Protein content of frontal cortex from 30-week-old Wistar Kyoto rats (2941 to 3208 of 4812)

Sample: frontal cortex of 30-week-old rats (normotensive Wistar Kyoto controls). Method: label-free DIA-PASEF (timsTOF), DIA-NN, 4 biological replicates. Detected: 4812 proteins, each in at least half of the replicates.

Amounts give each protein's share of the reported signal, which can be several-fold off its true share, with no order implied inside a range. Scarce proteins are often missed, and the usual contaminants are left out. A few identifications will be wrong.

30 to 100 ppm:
Symbol	Name
A1i3	Alpha-1-inhibitor 3
Aadat	Kynurenine/alpha-aminoadipate aminotransferase, mitochondrial
Abcb1a	Isoform of P43245, ATP-binding cassette, subfamily B (MDR/TAP), member 1B
Abhd3	Abhydrolase domain containing 3, phospholipase
Abhd6	Monoacylglycerol lipase ABHD6
Acadm	Medium-chain specific acyl-CoA dehydrogenase, mitochondrial
Ache	Acetylcholinesterase
Acy3	N-acyl-aromatic-L-amino acid amidohydrolase (carboxylate-forming)
Adar	Double-stranded RNA-specific adenosine deaminase
Ado	2-aminoethanethiol dioxygenase
Adpgk	ADP-dependent glucokinase
Aldh3b1	Aldehyde dehydrogenase family 3 member B1
Ankrd29	Ankyrin repeat domain 29
Ankrd46	Ankyrin repeat domain-containing protein 46
Ap1s1	AP complex subunit sigma
Arfgap2	ADP-ribosylation factor GTPase-activating protein 2
Arhgef11	Rho guanine nucleotide exchange factor 11
Arl15	Isoform of F1M6C4, ADP-ribosylation factor like GTPase 15
Arl2	ADP-ribosylation factor-like protein 2
Asl	Argininosuccinate lyase
Asphd2	Aspartate beta-hydroxylase domain-containing protein 2
Atg7	Ubiquitin-like modifier-activating enzyme ATG7
Bckdhb	2-oxoisovalerate dehydrogenase subunit beta, mitochondrial
Bcl2l13	BCL2 like 13
Bid	BH3-interacting domain death agonist
Bltp1	Similar to RIKEN cDNA D630029K19
Borcs5	BLOC-1-related complex subunit 5
Brcc3	Lys-63-specific deubiquitinase BRCC36
C1h11orf58	Small acidic protein
Camk2n1	Calcium/calmodulin-dependent protein kinase II inhibitor 1
Cbl	Isoform of A0A8I6G3R2, E3 ubiquitin-protein ligase CBL
Ccdc51	Mitochondrial potassium channel
Ccdc85a	Coiled-coil domain containing 85A
Cck	Cholecystokinin
Cdc42bpa	Serine/threonine-protein kinase MRCK alpha
Cdkl5	Isoform of A0A8I5ZVL4, Cyclin-dependent kinase-like 5
Celf4	CUGBP, Elav-like family member 4
Cfap418	Cilia- and flagella-associated protein 418
Chgb	Secretogranin-1
Chp1	Calcineurin B homologous protein 1
Cirbp	Cold-inducible RNA-binding protein
Cnksr2	Connector enhancer of kinase suppressor of ras 2
Cnr1	Cannabinoid receptor 1
Coch	Isoform of B1H259, Cochlin
Coq3	Ubiquinone biosynthesis O-methyltransferase, mitochondrial
Coq8b	Atypical kinase COQ8B, mitochondrial
Cpox	Oxygen-dependent coproporphyrinogen-III oxidase, mitochondrial
Csnk1a1	Casein kinase I isoform alpha
Ctps2	CTP synthase 2
Ctsz	Cathepsin Z
D2hgdh	D-2-hydroxyglutarate dehydrogenase, mitochondrial
Dcun1d2	Isoform of D4AD48, Defective in cullin neddylation 1 domain containing 2
Ddx23	RNA helicase
Dglucy	Isoform of D4A9W3, D-glutamate cyclase
Dlgap2	Disks large-associated protein 2
Dnajb4	DnaJ heat shock protein family (Hsp40) member B4
Eefsec	Eukaryotic elongation factor, selenocysteine-tRNA-specific
Eif5b	Eukaryotic translation initiation factor 5B
Elmo2	Isoform of G3V982, Engulfment and cell motility 2
Eml4	EMAP like 4
Ensa	Alpha-endosulfine
ENSRNOG00000065303	Pyruvate kinase
Entpd2	Ectonucleoside triphosphate diphosphohydrolase 2
Ephb3	receptor protein-tyrosine kinase
Erc1	ELKS/Rab6-interacting/CAST family member 1
Esyt1	Extended synaptotagmin-1
Exoc6b	Exocyst complex component
Faah	Fatty-acid amide hydrolase 1
Fam3c	Protein FAM3C
Fbln1	Isoform of A0A0G2JY81, Fibulin-1
Ferry3	FERRY endosomal RAB5 effector complex subunit 3
Fga	Fibrinogen alpha chain
Fgb	Fibrinogen beta chain
Fhip1b	FHF complex subunit HOOK-interacting protein 1B
Fkbp15	Isoform of A0A8I6A7U0, peptidylprolyl isomerase
Flrt2	Leucine-rich repeat transmembrane protein FLRT2
Gaa	Lysosomal alpha-glucosidase
Gadd45gip1	Large ribosomal subunit protein mL64
Galnt13	Polypeptide N-acetylgalactosaminyltransferase 13
Gatc	Glutamyl-tRNA(Gln) amidotransferase subunit C, mitochondrial
Gfer	FAD-linked sulfhydryl oxidase ALR
Gfpt1	Glutamine--fructose-6-phosphate aminotransferase [isomerizing] 1
Gfra2	Isoform of O35977, GDNF family receptor alpha-2
Gga1	Isoform of A0A8I6GLY6, Golgi associated, gamma adaptin ear containing, ARF binding protein 1
Gid8	GID complex subunit 8 homolog
Gipc1	PDZ domain-containing protein GIPC1
Glt1d1	Isoform of D3ZUX2, Glycosyltransferase 1 domain containing 1
Gpaa1	Isoform of F7EVW7, Glycosylphosphatidylinositol anchor attachment 1
Gpcpd1	Glycerophosphocholine phosphodiesterase GPCPD1
Grhpr	Glyoxylate and hydroxypyruvate reductase
Gria3	Glutamate receptor 3
Grm1	Metabotropic glutamate receptor 1
Grm7	Metabotropic glutamate receptor 7
Gsdme	Gasdermin E
Gtf2i	General transcription factor II-I
H4c2	Histone H4
Hbb	Isoform of P02091, Hemoglobin, beta adult major chain
Hdac11	Histone deacetylase 11
Hip1r	Huntingtin interacting protein 1 related
Hnmt	Histamine N-methyltransferase
Hnrnph3	Isoform of D4ABK7, Heterogeneous nuclear ribonucleoprotein H3
Hspb1	Heat shock protein beta-1
Hyi	Putative hydroxypyruvate isomerase
Igbp1	Immunoglobulin-binding protein 1
Il1rap	Interleukin-1 receptor accessory protein
Ip6k1	Inositol hexakisphosphate kinase 1
Iscu	Iron-sulfur cluster assembly enzyme
Itga1	Integrin alpha-1
Itga6	Isoform of G3V667, Integrin subunit alpha 6
Itgb2	Isoform of B2RYB8, Integrin beta
Jam2	Isoform of Q3MHC0, Junctional adhesion molecule 2
Jph3	Junctophilin
Ka11	Isoform of Q63279, Keratin 14
Katnal1	Katanin p60 ATPase-containing subunit A-like 1
Kazn	Kazrin
Kctd4	Potassium channel tetramerization domain containing 4
Klhl22	Kelch-like protein 22
Kmt2d	[histone H3]-lysine(4) N-methyltransferase
Lamtor1	Ragulator complex protein LAMTOR1
Larp1	La ribonucleoprotein 1, translational regulator
Larp7	La-related protein 7
Lclat1	Isoform of D3ZFF4, Lysocardiolipin acyltransferase 1
Lgals5	Galectin-5
Lmtk3	Lemur tyrosine kinase 3
Lpcat4	Lysophosphatidylcholine acyltransferase 4
Luc7l	Isoform of G3V9R0, LUC7-like
Lysmd1	LysM and putative peptidoglycan-binding domain-containing protein 1
M6pr	Cation-dependent mannose-6-phosphate receptor
Magee1	Melanoma-associated antigen E1
Mast1	Microtubule-associated serine/threonine-protein kinase 1
Mettl7a	Methyltransferase like 7A
Mia3	MIA SH3 domain ER export factor 3
Mical3	Isoform of D3ZGN7, F-actin monooxygenase
Mrpl15	Large ribosomal subunit protein uL15m
Mrps27	Isoform of D4A3E8, Mitochondrial ribosomal protein S27
Mrps34	Mitochondrial ribosomal protein S34
Mrps7	Small ribosomal subunit protein uS7m
Mt-cyb	Cytochrome b
Mta2	Metastasis associated 1 family, member 2
Mtmr6	Phosphatidylinositol-3,5-bisphosphate 3-phosphatase MTMR6
Mtmr7	Isoform of A0A8I6AEZ2, phosphatidylinositol-3-phosphatase
Mtx3	Metaxin
Myo6	Isoform of A0A8I6ACM8, Unconventional myosin-VI
Nagk	N-acetyl-D-glucosamine kinase
Ncoa7	Isoform of F1LWN1, Nuclear receptor coactivator 7
Ndufaf5	Arginine-hydroxylase NDUFAF5, mitochondrial
Necab1	N-terminal EF-hand calcium-binding protein 1
Necab2	N-terminal EF-hand calcium-binding protein 2
Neo1	Neogenin
Nova2	NOVA alternative splicing regulator 2
Ntng1	Isoform of A0A8I5ZNR9, Netrin G1
Ntrk3	NT-3 growth factor receptor
Nudt14	Isoform of D4A1D4, Nudix hydrolase 14
Nup155	Nuclear pore complex protein Nup155
Os9	Protein OS-9
Pcdh7	Protocadherin 7
Pcdh9	Protocadherin 9
Pdcl	Phosducin-like protein
Pdlim4	PDZ and LIM domain protein 4
Pdpr	Pyruvate dehydrogenase phosphatase regulatory subunit
Pelo	Protein pelota homolog
Pfdn4	Isoform of A0A8I6AS97, Prefoldin subunit 4
Pgm2	phosphoglucomutase (alpha-D-glucose-1,6-bisphosphate-dependent)
Pgrmc2	Membrane-associated progesterone receptor component 2
Phyhd1	Phytanoyl-CoA dioxygenase domain-containing protein 1
Pi4k2a	Phosphatidylinositol 4-kinase type 2-alpha
Pi4kb	Phosphatidylinositol 4-kinase beta
Pigs	GPI-anchor transamidase component PIGS
Pmm2	Isoform of F7F1X7, Phosphomannomutase
Prickle2	Prickle planar cell polarity protein 2
Prkab2	5'-AMP-activated protein kinase subunit beta-2
Prkci	Protein kinase C iota type
Prmt1	Protein arginine N-methyltransferase 1
Prnp	Major prion protein
Pter	N-acetyltaurine hydrolase
Qng1	Queuosine 5'-phosphate N-glycosylase/hydrolase
Rab22a	Isoform of B0BN19, RAB22A, member RAS oncogene family
Rab27b	Ras-related protein Rab-27B
Rab9b	RAB9B, member RAS oncogene family
Rabep2	Rab GTPase-binding effector protein 2
Rabgap1	RAB GTPase activating protein 1
Ralb	Ras-related protein Ral-B
Ralgapa1	Ral GTPase-activating protein subunit alpha-1
Rap2c	Ras-related protein Rap-2
Rbfox2	RNA binding protein fox-1 homolog 2
Rbm44	RNA-binding protein 44
Rftn2	Raftlin family member 2
Rmnd5a	RING-type E3 ubiquitin transferase
Rnf31	RBR-type E3 ubiquitin transferase
Rpl37	Large ribosomal subunit protein eL37
Rras	Ras-related protein R-Ras
Rrbp1	Isoform of F1M853, Ribosome binding protein 1
Rsu1	Isoform of D4A8F2, Ras suppressor protein 1
Rtca	RNA 3'-terminal-phosphate cyclase (ATP)
Rtn4rl2	Reticulon-4 receptor-like 2
Rusf1	RUS family member 1
Rxra	Retinoic acid receptor RXR-alpha
S1pr1	Sphingosine 1-phosphate receptor 1
Sarnp	SAP domain-containing ribonucleoprotein
Scarb2	Lysosome membrane protein 2
Scg3	Secretogranin-3
Sel1l	Protein sel-1 homolog 1
Sema4b	Isoform of F1LSV0, Semaphorin 4B
Serbp1	SERPINE1 mRNA-binding protein 1
Serpini1	Neuroserpin
Setd3	Actin-histidine N-methyltransferase
Sf3b2	Splicing factor 3b, subunit 2
Siae	Sialate O-acetylesterase
Slc1a4	Amino acid transporter
Slc25a20	Mitochondrial carnitine/acylcarnitine carrier protein
Slc39a6	Zinc transporter ZIP6
Slc44a2	Choline transporter-like protein 2
Slc4a3	Anion exchange protein 3
Slc6a7	Sodium-dependent proline transporter
Slc7a10	Isoform of P63116, Solute carrier family 7 member 10
Smarca4	SWI/SNF-related matrix-associated actin-dependent regulator of chromatin subfamily A member 4
Smpd1	Sphingomyelin phosphodiesterase
Smpdl3b	Acid sphingomyelinase-like phosphodiesterase
Snap47	Synaptosomal-associated protein 47
Snph	Syntaphilin
Snrnp40	Small nuclear ribonucleoprotein U5 subunit 40
Snrpc	U1 small nuclear ribonucleoprotein C
Snrpd2	Small nuclear ribonucleoprotein Sm D2
Sorcs2	Sortilin-related VPS10 domain containing receptor 2
Sparc	SPARC
Spred1	Isoform of A0A8I6A4X6, Sprouty-related, EVH1 domain containing 1
Sqor	Sulfide quinone oxidoreductase
Sv2c	Synaptic vesicle glycoprotein 2C
Swap70	Isoform of D3ZRE7, Switching B-cell complex subunit SWAP70
Syt11	Synaptotagmin-11
Tango2	Isoform of D3ZY86, Transport and golgi organization 2 homolog
Tax1bp1	Tax1-binding protein 1 homolog
Tbcc	Tubulin folding cofactor C
Tbcel	Tubulin-specific chaperone cofactor E-like protein
Tbrg4	FAST kinase domain-containing protein 4
Timm8b	Mitochondrial import inner membrane translocase subunit Tim8 B
Tmod1	Tropomodulin-1
Tomm40l	Mitochondrial import receptor subunit TOM40B
Tpmt	Thiopurine S-methyltransferase
Tra2b	Transformer-2 protein homolog beta
Trappc2	Trafficking protein particle complex 2
Tsc22d3	TSC22 domain family protein 3
Tsc22d4	TSC22 domain family protein 4
Ttbk1	Tau tubulin kinase 1
Tubb1	Tubulin beta chain
Tubg1	Tubulin gamma-1 chain
Tubgcp2	Isoform of A6HXD6, Gamma-tubulin complex component
Txndc9	Thioredoxin domain-containing protein 9
Ube2b	Ubiquitin-conjugating enzyme E2 B
Ubr1	E3 ubiquitin-protein ligase
Uchl5	Isoform of A0A8I6GL10, Ubiquitin carboxyl-terminal hydrolase
Uprt	Uracil phosphoribosyltransferase homolog
Vamp1	Vesicle-associated membrane protein 1
Vps39	Isoform of A0A0G2KA50, VPS39 subunit of HOPS complex
Vps8	VPS8 subunit of CORVET complex
Vti1a	Vesicle transport through interaction with t-SNAREs homolog 1A
Wars2	tryptophan--tRNA ligase
Washc4	WASH complex subunit 4
Wdfy3	Isoform of A0A8I6A7K7, WD repeat and FYVE domain containing 3
Wnk1	Serine/threonine-protein kinase WNK1
Yjefn3	YjeF N-terminal domain containing 3
Ypel5	Isoform of D4A4Q3, Protein yippee-like
Zc3h15	Zinc finger CCCH domain-containing protein 15
Zdhhc5	Palmitoyltransferase ZDHHC5
Zfr	Zinc finger RNA-binding protein
Zmpste24	CAAX prenyl protease
Zranb2	Zinc finger Ran-binding domain-containing protein 2
Zyg11b	Zyg-11 family member B, cell cycle regulator